**PC 33:3**

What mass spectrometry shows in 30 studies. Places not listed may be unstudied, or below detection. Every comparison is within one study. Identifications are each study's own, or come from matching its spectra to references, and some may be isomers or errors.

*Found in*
blood plasma (Homo sapiens) [10 studies]
blood serum (Homo sapiens) [2 studies]
skeletal muscle (Mus musculus) [2 studies]
kidney (Mus musculus) [2 studies]
sciatic nerve (Mus musculus) [2 studies]
blood plasma (Rattus norvegicus) [2 studies]
shoot (Arabidopsis thaliana) [1 study]
skeletal muscle (Danio rerio) [1 study]
fruit (Fragaria x ananassa) [1 study]
Huh-7 Lok cells (Homo sapiens) [1 study]
skeletal muscle (Homo sapiens) [1 study]
muscle (Homo sapiens) [1 study]
prostate (Homo sapiens) [1 study]
umbilical cord blood plasma (Homo sapiens) [1 study]
cord blood plasma (Homo sapiens) [1 study]
U2OS cells (Homo sapiens) [1 study]
MIA PaCa-2 cells (Homo sapiens) [1 study]
blood (Homo sapiens) [1 study]
retina (Mus musculus) [1 study]
blood plasma (Mus musculus) [1 study]
lung (Mus musculus) [1 study]
mPDAC1 cells (Mus musculus) [1 study]
pancreatic tumor cancer cells (Mus musculus) [1 study]
pancreatic cancer cells (Mus musculus) [1 study]
leaf (Ocimum basilicum) [1 study]
supraspinatus muscle (Rattus norvegicus) [1 study]
distal colon (Rattus norvegicus) [1 study]
colon (Rattus norvegicus) [1 study]
intestinal neoplasm (Rattus norvegicus) [1 study]
blood serum (Rattus norvegicus) [1 study]
hippocampus (Rattus norvegicus) [1 study]
lung (Rattus norvegicus) [1 study]
liver (Rattus norvegicus) [1 study]
fruit (Solanum lycopersicum) [1 study]

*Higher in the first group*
mouse mPDAC1 pancreatic cancer cells cultured in TIFM (tumor interstitial fluid medium); tung oil-BSA vs fatty acid-free BSA, cells in TIFM: 1.6× (n=3)
KrasG12D; Trp53-null mouse pancreatic ductal adenocarcinoma cells (mPDAC1) cultured in RPMI-1640; lipid-depleted vs lipid-replete serum, in RPMI: 2× (n=3)

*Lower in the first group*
plasma of obese postmenopausal breast cancer survivors on the Ornish diet weight-loss program; 1 month vs baseline on the Ornish diet: 1.9× (n=10)
plasma of obese postmenopausal breast cancer survivors on the Ornish diet weight-loss program; 6 months vs baseline on the Ornish diet: 1.7× (n=10)
plasma of obese postmenopausal breast cancer survivors on the South Beach diet weight-loss program; 1 month vs baseline on the South Beach diet: 1.6× (n=10)
blood plasma of adult human donors; diabetic kidney disease vs healthy control: 1.6× (n=15)
mouse pancreatic ductal adenocarcinoma mPDAC1 cells cultured in RPMI; alpha-eleostearic acid (50 uM, 24 h) vs vehicle, in RPMI: 1.7× (n=3)
left supraspinatus muscle of rats; 10 days after rotator cuff tear vs before tear: 2× (n=5)
left supraspinatus muscle of rats; 30 days after rotator cuff tear vs before tear: 4.7× (n=5)
left supraspinatus muscle of rats; 60 days after rotator cuff tear vs before tear: 4.1× (n=5)

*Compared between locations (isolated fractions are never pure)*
Homo sapiens; cord blood vs first trimester maternal plasma: 2.6× lower (n=44)